# TG 16:0_35:3

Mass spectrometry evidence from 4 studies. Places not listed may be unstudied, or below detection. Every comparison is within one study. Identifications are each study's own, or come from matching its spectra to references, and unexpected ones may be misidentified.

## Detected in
• blood serum (Bos taurus)  1 study
• blood plasma (Homo sapiens)  1 study
• feces (Homo sapiens)  1 study
• blood plasma (Mus musculus)  1 study

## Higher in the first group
• long-chain triglyceride ketogenic diet vs control diet, in plasma of mice bearing WM3000 human melanoma xenografts: 1.9-fold (n=12)
• LCT-MCT ketogenic diet vs control diet, in plasma of mice bearing WM3000 human melanoma xenografts: 1.9-fold (n=12)
• long-chain triglyceride ketogenic diet vs control diet, in plasma of mice bearing WM47 human melanoma xenografts: 2-fold (n=7)